Os02g0139700, Cycloartenol synthase, Oryza sativa [Q6Z2X6]

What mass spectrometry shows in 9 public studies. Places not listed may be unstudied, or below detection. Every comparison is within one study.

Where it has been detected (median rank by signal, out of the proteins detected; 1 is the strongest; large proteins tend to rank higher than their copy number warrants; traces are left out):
- leaf (Oryza sativa with Magnaporthe oryzae) — no. 480 of 2300 (1 study)
- leaf — no. 1500 of 6800 (6 studies, 660 to 4700)
- anther — no. 940 of 1700 (1 study)
- shoot — no. 1500 of 4300 (1 study)
- shoot (Oryza sativa with Rhizoctonia solani) — no. 1600 of 4300 (1 study)
- seedling — no. 1900 of 4200 (1 study)
- seed — no. 3000 of 6000 (1 study)

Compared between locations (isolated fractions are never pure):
- Oryza sativa; seed vs leaf: 2.3-fold lower (n=3)